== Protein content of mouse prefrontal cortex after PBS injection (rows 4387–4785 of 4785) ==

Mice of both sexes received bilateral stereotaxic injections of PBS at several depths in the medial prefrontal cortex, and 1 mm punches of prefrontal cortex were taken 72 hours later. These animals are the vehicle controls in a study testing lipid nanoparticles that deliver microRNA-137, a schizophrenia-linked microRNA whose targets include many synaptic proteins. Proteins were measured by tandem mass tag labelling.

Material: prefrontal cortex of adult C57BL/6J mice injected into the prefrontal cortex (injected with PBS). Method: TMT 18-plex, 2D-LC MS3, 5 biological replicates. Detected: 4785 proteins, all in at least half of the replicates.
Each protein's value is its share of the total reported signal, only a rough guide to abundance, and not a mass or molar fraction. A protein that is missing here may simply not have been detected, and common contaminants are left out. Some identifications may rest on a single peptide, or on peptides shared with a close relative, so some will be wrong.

4387. Entpd3 [Q8BFW6] [3.8 ppm]
4388. Wdr19 [Q3UGF1] [3.8 ppm]
4389. Msh2 [P43247] [3.8 ppm]
4390. Spin1 [Q61142] [3.8 ppm]
4391. Pnkd [Q69ZP3] [3.8 ppm]
4392. Snx18 [Q91ZR2] [3.8 ppm]
4393. Slc25a1 [Q8JZU2] [3.8 ppm]
4394. Map4k2 [Q61161] [3.8 ppm]
4395. Ifi35 [Q9D8C4] [3.8 ppm]
4396. Hdac1 [O09106] [3.7 ppm]
4397. Wdr20 [Q3UWE6] [3.7 ppm]
4398. Dcakd [Q8BHC4] [3.7 ppm]
4399. Frmd4a [Q8BIE6] [3.7 ppm]
4400. Itga3 [Q62470] [3.7 ppm]
4401. Ahsa2 [Q8N9S3] [3.7 ppm]
4402. Chi3l1 [Q61362] [3.7 ppm]
4403. Nubpl [Q9CWD8] [3.7 ppm]
4404. Dennd4b [Q3U1Y4] [3.7 ppm]
4405. Ncf2 [O70145] [3.7 ppm]
4406. Ppie [Q9QZH3] [3.7 ppm]
4407. Timm17b [Q9Z0V7] [3.7 ppm]
4408. Pdzd11 [Q9CZG9] [3.7 ppm]
4409. Hspa13 [Q8BM72] [3.6 ppm]
4410. Rprd1a [Q8VDS4] [3.6 ppm]
4411. Abtb3 [Q6GQW0] [3.6 ppm]
4412. Gpx3 [P46412] [3.6 ppm]
4413. Csnk1g1 [Q8BTH8] [3.6 ppm]
4414. Hvcn1 [Q3U2S8] [3.6 ppm]
4415. Chmp2a [Q9DB34] [3.6 ppm]
4416. Tiam1 [Q60610] [3.5 ppm]
4417. Map3k7 [Q62073] [3.5 ppm]
4418. Ehd2 [Q8BH64] [3.5 ppm]
4419. Slirp [Q9D8T7] [3.5 ppm]
4420. Ablim3 [Q69ZX8] [3.5 ppm]
4421. Cdk1 [P11440] [3.5 ppm]
4422. Ccdc51 [Q3URS9] [3.5 ppm]
4423. Fam177a1 [Q8BR63] [3.5 ppm]
4424. Cpn2 [Q9DBB9] [3.5 ppm]
4425. Tub [P50586] [3.5 ppm]
4426. Ear6 [Q923L7] [3.4 ppm]
4427. Man1b1 [A2AJ15] [3.4 ppm]
4428. Plcg2 [Q8CIH5] [3.4 ppm]
4429. Panx2 [Q6IMP4] [3.4 ppm]
4430. Plod1 [Q9R0E2] [3.4 ppm]
4431. Hcn3 [O88705] [3.4 ppm]
4432. Metap1 [Q8BP48] [3.4 ppm]
4433. Lyst [P97412] [3.4 ppm]
4434. Sec61a2 [Q9JLR1] [3.4 ppm]
4435. Maged2 [Q9ER67] [3.4 ppm]
4436. Gfm2 [Q8R2Q4] [3.4 ppm]
4437. Mrpl11 [Q9CQF0] [3.4 ppm]
4438. Ccdc32 [Q8BS39] [3.4 ppm]
4439. Daglb [Q91WC9] [3.3 ppm]
4440. Clpx [Q9JHS4] [3.3 ppm]
4441. Cox7a2l [Q61387] [3.3 ppm]
4442. Srgn [P13609] [3.3 ppm]
4443. Slc6a2 [O55192] [3.3 ppm]
4444. Rit2 [P70425] [3.3 ppm]
4445. Trip11 [E9Q512] [3.3 ppm]
4446. Gvin1 [Q80SU7] [3.3 ppm]
4447. Rsf1 [E9PWW9] [3.3 ppm]
4448. Gprasp2 [Q8BUY8] [3.3 ppm]
4449. Gbp3 [Q61107] [3.3 ppm]
4450. H2ac20 [Q64523] [3.3 ppm]
4451. Cbx1 [P83917] [3.3 ppm]
4452. Gnpnat1 [Q9JK38] [3.3 ppm]
4453. A2m [Q6GQT1] [3.2 ppm]
4454. Dock6 [Q8VDR9] [3.2 ppm]
4455. Foxk2 [Q3UCQ1] [3.2 ppm]
4456. Itpk1 [Q8BYN3] [3.2 ppm]
4457. Vasp [P70460] [3.2 ppm]
4458. Rbmx [Q9WV02] [3.2 ppm]
4459. Pak5 [Q8C015] [3.2 ppm]
4460. Tceal3 [Q8R0A5] [3.2 ppm]
4461. Fgf13 [P70377] [3.2 ppm]
4462. Smarcd3 [Q6P9Z1] [3.2 ppm]
4463. Champ1 [Q8K327] [3.1 ppm]
4464. Txndc9 [Q9CQ79] [3.1 ppm]
4465. Kyat1 [Q8BTY1] [3.1 ppm]
4466. Ptbp3 [Q8BHD7] [3.1 ppm]
4467. Agpat5 [Q9D1E8] [3.1 ppm]
4468. Ero1b [Q8R2E9] [3 ppm]
4469. Miga2 [Q8BK03] [3 ppm]
4470. Foxk1 [P42128] [3 ppm]
4471. Pxn [Q8VI36] [3 ppm]
4472. Slc43a2 [Q8CGA3] [3 ppm]
4473. Elfn1 [Q8C8T7] [3 ppm]
4474. Polr2g [P62488] [3 ppm]
4475. Itgb2l [Q3UV74] [3 ppm]
4476. Kazn [Q69ZS8] [3 ppm]
4477. Myo5c [E9Q1F5] [3 ppm]
4478. Fbxl4 [Q8BH70] [3 ppm]
4479. Col5a2 [Q3U962] [3 ppm]
4480. Mtmr6 [Q8VE11] [2.9 ppm]
4481. Rnf20 [Q5DTM8] [2.9 ppm]
4482. Emc7 [Q9EP72] [2.9 ppm]
4483. Kcnh2 [O35219] [2.9 ppm]
4484. Mib1 [Q80SY4] [2.9 ppm]
4485. Col1a1 [P11087] [2.9 ppm]
4486. Trmt6 [Q8CE96] [2.9 ppm]
4487. Nfix [P70257] [2.9 ppm]
4488. Ctps2 [P70303] [2.9 ppm]
4489. Yme1l1 [O88967] [2.9 ppm]
4490. Pts [Q9R1Z7] [2.9 ppm]
4491. B3gat3 [P58158] [2.9 ppm]
4492. Gjb6 [P70689] [2.9 ppm]
4493. Ppp1r14a [Q91VC7] [2.9 ppm]
4494. Sec24d [Q6NXL1] [2.8 ppm]
4495. Cog7 [Q3UM29] [2.8 ppm]
4496. Tmbim6 [Q9D2C7] [2.8 ppm]
4497. Mbd3 [Q9Z2D8] [2.8 ppm]
4498. Rbmxl1 [Q91VM5] [2.8 ppm]
4499. Eif4e2 [Q8BMB3] [2.8 ppm]
4500. Atf2 [P16951] [2.8 ppm]
4501. Luc7l3 [Q5SUF2] [2.8 ppm]
4502. Adcy3 [Q8VHH7] [2.8 ppm]
4503. Itpr2 [Q9Z329] [2.8 ppm]
4504. Lima1 [Q9ERG0] [2.7 ppm]
4505. Ctu2 [Q3U308] [2.7 ppm]
4506. Mpdu1 [Q9R0Q9] [2.7 ppm]
4507. Tial1 [P70318] [2.7 ppm]
4508. Cyth4 [Q80YW0] [2.7 ppm]
4509. Slit2 [Q9R1B9] [2.7 ppm]
4510. Plekhg5 [Q66T02] [2.7 ppm]
4511. Cspg4 [Q8VHY0] [2.7 ppm]
4512. Brinp3 [Q499E0] [2.7 ppm]
4513. Ppp1r8 [Q8R3G1] [2.7 ppm]
4514. Rer1 [Q9CQU3] [2.7 ppm]
4515. Ncf1 [Q09014] [2.6 ppm]
4516. Amt [Q8CFA2] [2.6 ppm]
4517. Tap2 [P36371] [2.6 ppm]
4518. Zc3h14 [Q8BJ05] [2.6 ppm]
4519. Fahd1 [Q8R0F8] [2.6 ppm]
4520. Taf15 [Q8BQ46] [2.6 ppm]
4521. Cttnbp2nl [Q99LJ0] [2.6 ppm]
4522. Xdh [Q00519] [2.6 ppm]
4523. Snrpc [Q62241] [2.5 ppm]
4524. Psme3ip1 [Q91WE2] [2.5 ppm]
4525. Ik [Q9Z1M8] [2.5 ppm]
4526. Ice1 [E9Q286] [2.5 ppm]
4527. Arl4c [P61208] [2.5 ppm]
4528. Gucy1a1 [Q9ERL9] [2.5 ppm]
4529. Sart1 [Q9Z315] [2.5 ppm]
4530. Osgep [Q8BWU5] [2.5 ppm]
4531. Cdh9 [P70407] [2.5 ppm]
4532. Hscb [Q8K3A0] [2.5 ppm]
4533. Esam [Q925F2] [2.5 ppm]
4534. Nup35 [Q8R4R6] [2.4 ppm]
4535. Hax1 [O35387] [2.4 ppm]
4536. Gusb [P12265] [2.4 ppm]
4537. Ctr9 [Q62018] [2.4 ppm]
4538. Grwd1 [Q810D6] [2.4 ppm]
4539. Kcnt1 [Q6ZPR4] [2.4 ppm]
4540. Cnot9 [Q9JKY0] [2.4 ppm]
4541. Efnb2 [P52800] [2.4 ppm]
4542. Prcc [Q9EQC8] [2.4 ppm]
4543. Mtpap [Q9D0D3] [2.4 ppm]
4544. Arc [Q9WV31] [2.4 ppm]
4545. Kng2 [Q6S9I3] [2.3 ppm]
4546. Lrrc8d [Q8BGR2] [2.3 ppm]
4547. Ces1b [D3Z5G7] [2.3 ppm]
4548. Ifih1 [Q8R5F7] [2.3 ppm]
4549. Wdr45 [Q91VM3] [2.3 ppm]
4550. Ankrd34a [B2RW11] [2.3 ppm]
4551. Rai14 [Q9EP71] [2.3 ppm]
4552. Exosc10 [P56960] [2.3 ppm]
4553. Scaf1 [Q5U4C3] [2.3 ppm]
4554. Actl6a [Q9Z2N8] [2.3 ppm]
4555. Hivep2 [Q3UHF7] [2.3 ppm]
4556. Glcci1 [Q8K3I9] [2.2 ppm]
4557. Ppp2r2c [Q8BG02] [2.2 ppm]
4558. Ptprg [Q05909] [2.2 ppm]
4559. Fbxo21 [Q8VDH1] [2.2 ppm]
4560. Pum1 [Q80U78] [2.2 ppm]
4561. Pcmtd1 [P59913] [2.2 ppm]
4562. Ppp1r1b [Q60829] [2.2 ppm]
4563. Ifi211 [P0DOV1] [2.2 ppm]
4564. Brd3 [Q8K2F0] [2.2 ppm]
4565. Arg1 [Q61176] [2.2 ppm]
4566. Dab2 [P98078] [2.2 ppm]
4567. Smpd1 [Q04519] [2.2 ppm]
4568. Hmgn1 [P18608] [2.2 ppm]
4569. Tmem63c [Q8CBX0] [2.2 ppm]
4570. Rbm12 [Q8R4X3] [2.1 ppm]
4571. Pank2 [Q7M753] [2.1 ppm]
4572. Wwc1 [Q5SXA9] [2.1 ppm]
4573. Slc4a3 [P16283] [2.1 ppm]
4574. Mtus2 [Q3UHD3] [2.1 ppm]
4575. Psmg1 [Q9JK23] [2.1 ppm]
4576. Ppp4c [P97470] [2.1 ppm]
4577. Ogfrl1 [Q8VE52] [2.1 ppm]
4578. Srgap1 [Q91Z69] [2.1 ppm]
4579. Fcgr2 [P08101] [2.1 ppm]
4580. F11r [O88792] [2.1 ppm]
4581. Rusf1 [Q91W34] [2.1 ppm]
4582. Pelo [Q80X73] [2.1 ppm]
4583. Adora1 [Q60612] [2 ppm]
4584. Ca14 [Q9WVT6] [2 ppm]
4585. Tmem106b [Q80X71] [2 ppm]
4586. Fndc3a [Q8BX90] [2 ppm]
4587. Mcm5 [P49718] [2 ppm]
4588. Rufy2 [Q8R4C2] [2 ppm]
4589. Tspan31 [Q9CQ88] [2 ppm]
4590. Nrp1 [P97333] [2 ppm]
4591. Tmem240 [B2RWJ3] [2 ppm]
4592. Zkscan16 [A2ALW2] [2 ppm]
4593. Lrfn2 [Q80TG9] [2 ppm]
4594. Xrn1 [P97789] [2 ppm]
4595. Dcp2 [Q9CYC6] [2 ppm]
4596. Wwc2 [Q6NXJ0] [2 ppm]
4597. Plpp4 [Q0VBU9] [1.9 ppm]
4598. Inpp5d [Q9ES52] [1.9 ppm]
4599. Acat2 [Q8CAY6] [1.9 ppm]
4600. Mrpl20 [Q9CQL4] [1.9 ppm]
4601. Mysm1 [Q69Z66] [1.9 ppm]
4602. Arid1a [A2BH40] [1.9 ppm]
4603. Dnah17 [Q69Z23] [1.9 ppm]
4604. Casp8 [O89110] [1.9 ppm]
4605. Klhl26 [Q8BGY4] [1.9 ppm]
4606. Pank3 [Q8R2W9] [1.8 ppm]
4607. Mospd2 [Q9CWP6] [1.8 ppm]
4608. Amfr [Q9R049] [1.8 ppm]
4609. Kcnab1 [P63143] [1.8 ppm]
4610. Atp2a3 [Q64518] [1.8 ppm]
4611. Ankrd17 [Q99NH0] [1.8 ppm]
4612. Kcnh1 [Q60603] [1.8 ppm]
4613. Acox3 [Q9EPL9] [1.8 ppm]
4614. Lyz1 [P17897] [1.8 ppm]
4615. Phactr2 [B1AVP0] [1.8 ppm]
4616. Abcd2 [Q61285] [1.8 ppm]
4617. Golga7 [Q91W53] [1.8 ppm]
4618. Igf2r [Q07113] [1.8 ppm]
4619. Tmem147 [Q9CQG6] [1.7 ppm]
4620. Agt [P11859] [1.7 ppm]
4621. Mup14 [A2CEK7] [1.7 ppm]
4622. Emc10 [Q3TAS6] [1.7 ppm]
4623. Cth [Q8VCN5] [1.7 ppm]
4624. Mapk15 [Q80Y86] [1.7 ppm]
4625. Ythdf2 [Q91YT7] [1.7 ppm]
4626. Alg1 [Q921Q3] [1.7 ppm]
4627. Ppip5k2 [Q6ZQB6] [1.7 ppm]
4628. Apbb1ip [Q8R5A3] [1.7 ppm]
4629. P4ha1 [Q60715] [1.7 ppm]
4630. Slit1 [Q80TR4] [1.7 ppm]
4631. Bacc1 [Q9DCT6] [1.7 ppm]
4632. Sqor [Q9R112] [1.7 ppm]
4633. Coro6 [Q920M5] [1.7 ppm]
4634. Srsf11 [E9Q6E5] [1.7 ppm]
4635. Epb42 [P49222] [1.6 ppm]
4636. Tbl1xr1 [Q8BHJ5] [1.6 ppm]
4637. Med24 [Q99K74] [1.6 ppm]
4638. Unc119b [Q8C4B4] [1.6 ppm]
4639. Dnajc30 [P59041] [1.6 ppm]
4640. Ggh [Q9Z0L8] [1.6 ppm]
4641. Atg12 [Q9CQY1] [1.6 ppm]
4642. Apoc3 [P33622] [1.6 ppm]
4643. Raf1 [Q99N57] [1.6 ppm]
4644. Mrps2 [Q924T2] [1.6 ppm]
4645. Lrrfip1 [Q3UZ39] [1.6 ppm]
4646. Yes1 [Q04736] [1.6 ppm]
4647. Grip1 [Q925T6] [1.6 ppm]
4648. Mlip [Q5FW52] [1.6 ppm]
4649. Mfn1 [Q811U4] [1.6 ppm]
4650. Ash2l [Q91X20] [1.5 ppm]
4651. Cpb2 [Q9JHH6] [1.5 ppm]
4652. Samd4b [Q80XS6] [1.5 ppm]
4653. Lingo2 [Q3URE9] [1.5 ppm]
4654. Peak1 [Q69Z38] [1.5 ppm]
4655. Exosc2 [Q8VBV3] [1.5 ppm]
4656. Mrpl10 [Q3TBW2] [1.5 ppm]
4657. Fbxo7 [Q3U7U3] [1.5 ppm]
4658. Rhobtb2 [Q91V93] [1.5 ppm]
4659. Slc28a2b [A2AWR5] [1.5 ppm]
4660. Rbp4 [Q00724] [1.5 ppm]
4661. Oxnad1 [Q8VE38] [1.4 ppm]
4662. Epg5 [Q80TA9] [1.4 ppm]
4663. Prex2 [Q3LAC4] [1.4 ppm]
4664. Acat3 [Q80X81] [1.4 ppm]
4665. Plekho2 [Q8K124] [1.4 ppm]
4666. Ipo13 [Q8K0C1] [1.4 ppm]
4667. Kcnq3 [Q8K3F6] [1.4 ppm]
4668. Dck [P43346] [1.4 ppm]
4669. Rbbp7 [Q60973] [1.4 ppm]
4670. Adam9 [Q61072] [1.4 ppm]
4671. Ctsh [P49935] [1.4 ppm]
4672. Mfge8 [P21956] [1.4 ppm]
4673. Fbxo4 [Q8CHQ0] [1.4 ppm]
4674. Bysl [O54825] [1.4 ppm]
4675. Grik5 [Q61626] [1.4 ppm]
4676. F12 [Q80YC5] [1.3 ppm]
4677. Terf2ip [Q91VL8] [1.3 ppm]
4678. Abhd17a [Q99JW1] [1.3 ppm]
4679. Snap23 [O09044] [1.3 ppm]
4680. F13b [Q07968] [1.3 ppm]
4681. Lrsam1 [Q80ZI6] [1.3 ppm]
4682. Dcun1d2 [Q8BZJ7] [1.3 ppm]
4683. Srpk1 [O70551] [1.3 ppm]
4684. Uros [P51163] [1.3 ppm]
4685. Cd63 [P41731] [1.3 ppm]
4686. Cfp [P11680] [1.3 ppm]
4687. Pex6 [Q99LC9] [1.3 ppm]
4688. Mios [Q8VE19] [1.3 ppm]
4689. Trrap [Q80YV3] [1.3 ppm]
4690. Myg1 [Q9JK81] [1.3 ppm]
4691. Pycr3 [Q9DCC4] [1.3 ppm]
4692. Saraf [Q8R3Q0] [1.3 ppm]
4693. Pabpc1l [A2A5N3] [1.3 ppm]
4694. Csmd3 [Q80T79] [1.2 ppm]
4695. Tmem126b [Q9D1R1] [1.2 ppm]
4696. Plcb2 [A3KGF7] [1.2 ppm]
4697. Cnnm3 [Q32NY4] [1.2 ppm]
4698. Polk [Q9QUG2] [1.2 ppm]
4699. Coasy [Q9DBL7] [1.2 ppm]
4700. Senp3 [Q9EP97] [1.2 ppm]
4701. Ythdf1 [P59326] [1.2 ppm]
4702. Rbm42 [Q91V81] [1.2 ppm]
4703. Csnk1e [Q9JMK2] [1.2 ppm]
4704. Saa4 [P31532] [1.1 ppm]
4705. Slc25a13 [Q9QXX4] [1.1 ppm]
4706. Mrpl2 [Q9D773] [1.1 ppm]
4707. Rftn1 [Q6A0D4] [1.1 ppm]
4708. Atg2a [Q6P4T0] [1.1 ppm]
4709. Ccdc8 [D3YZV8] [1.1 ppm]
4710. Hmgcs2 [P54869] [1.1 ppm]
4711. Commd5 [Q8R395] [1.1 ppm, seen in 4 of 5]
4712. Csnk1d [Q9DC28] [1.1 ppm]
4713. Rps6ka1 [P18653] [1 ppm]
4714. Lrrc8b [Q5DU41] [1 ppm]
4715. Mtatp6 [P00848] [1 ppm]
4716. Dpp8 [Q80YA7] [1 ppm]
4717. A2ml1 [Q3UU35] [0.99 ppm]
4718. Unc119 [Q9Z2R6] [0.98 ppm]
4719. Zcchc8 [Q9CYA6] [0.98 ppm]
4720. Nlrx1 [Q3TL44] [0.97 ppm]
4721. Pcid2 [Q8BFV2] [0.97 ppm]
4722. Slc25a42 [Q8R0Y8] [0.96 ppm, seen in 4 of 5]
4723. Dgat1 [Q9Z2A7] [0.93 ppm]
4724. Pml [Q60953] [0.93 ppm]
4725. Nrgn [P60761] [0.93 ppm]
4726. Nme7 [Q9QXL8] [0.92 ppm]
4727. Rbm10 [Q99KG3] [0.92 ppm]
4728. Dock1 [Q8BUR4] [0.91 ppm]
4729. Myo1f [P70248] [0.91 ppm]
4730. Rcan1 [Q9JHG6] [0.9 ppm]
4731. Ccnyl1 [D3YUJ3] [0.9 ppm]
4732. Sbf2 [E9PXF8] [0.9 ppm]
4733. Ifi214 [Q504N7] [0.89 ppm]
4734. Cntn3 [Q07409] [0.88 ppm]
4735. Fgr [P14234] [0.86 ppm]
4736. Tapbp [Q9R233] [0.86 ppm]
4737. Nin [Q61043] [0.85 ppm, seen in 4 of 5]
4738. Nfia [Q02780] [0.85 ppm]
4739. Arhgef17 [Q80U35] [0.84 ppm]
4740. Slitrk5 [Q810B7] [0.84 ppm]
4741. Ttc38 [A3KMP2] [0.84 ppm]
4742. Abl1 [P00520] [0.84 ppm]
4743. Irf2bp2 [E9Q1P8] [0.83 ppm]
4744. Dcx [O88809] [0.83 ppm]
4745. Mctp1 [E9PV86] [0.83 ppm]
4746. Btaf1 [E9QAE3] [0.83 ppm]
4747. P4htm [Q8BG58] [0.82 ppm]
4748. Trex1 [Q91XB0] [0.82 ppm]
4749. Cpn1 [Q9JJN5] [0.82 ppm]
4750. Elapor1 [A2AFS3] [0.82 ppm]
4751. Htatip2 [Q9Z2G9] [0.8 ppm]
4752. Lrrc4c [Q8C031] [0.8 ppm]
4753. Myo1e [E9Q634] [0.8 ppm, seen in 4 of 5]
4754. Mcts1 [Q9DB27] [0.8 ppm, seen in 4 of 5]
4755. Lpp [Q8BFW7] [0.8 ppm]
4756. Hemk2 [Q6SKR2] [0.79 ppm, seen in 4 of 5]
4757. Bcas2 [Q9D287] [0.78 ppm]
4758. Sema4b [Q62179] [0.77 ppm]
4759. Pip5k1a [P70182] [0.77 ppm]
4760. Bola3 [Q8CEI1] [0.77 ppm, seen in 4 of 5]
4761. Ptprk [P35822] [0.77 ppm, seen in 4 of 5]
4762. Kpna2 [P52293] [0.77 ppm, seen in 4 of 5]
4763. Myo9a [Q8C170] [0.76 ppm]
4764. Smdt1 [Q9DB10] [0.76 ppm]
4765. Znf568 [E9PYI1] [0.75 ppm, seen in 4 of 5]
4766. S100a11 [P50543] [0.75 ppm]
4767. Des [P31001] [0.74 ppm, seen in 4 of 5]
4768. Rrs1 [Q9CYH6] [0.73 ppm, seen in 4 of 5]
4769. Arhgef1 [Q61210] [0.73 ppm]
4770. Jph4 [Q80WT0] [0.71 ppm, seen in 4 of 5]
4771. Ttl [P38585] [0.69 ppm, seen in 4 of 5]
4772. Ica1l [Q3TY65] [0.69 ppm]
4773. Abcb9 [Q9JJ59] [0.64 ppm]
4774. P01878, Ig alpha chain C region [0.62 ppm]
4775. Cep152 [A2AUM9] [0.59 ppm, seen in 3 of 5]
4776. Mrpl44 [Q9CY73] [0.59 ppm, seen in 3 of 5]
4777. Mospd3 [Q8BGG6] [0.57 ppm, seen in 3 of 5]
4778. C4bpa [P08607] [0.52 ppm]
4779. Sez6 [Q7TSK2] [0.52 ppm, seen in 3 of 5]
4780. Prkab1 [Q9R078] [0.51 ppm, seen in 3 of 5]
4781. Hs2st1 [Q8R3H7] [0.51 ppm, seen in 3 of 5]
4782. Nudcd2 [Q9CQ48] [0.51 ppm, seen in 3 of 5]
4783. Ubtf [P25976] [0.48 ppm]
4784. Pawr [Q925B0] [0.48 ppm, seen in 3 of 5]
4785. Cnn2 [Q08093] [0.39 ppm, seen in 3 of 5]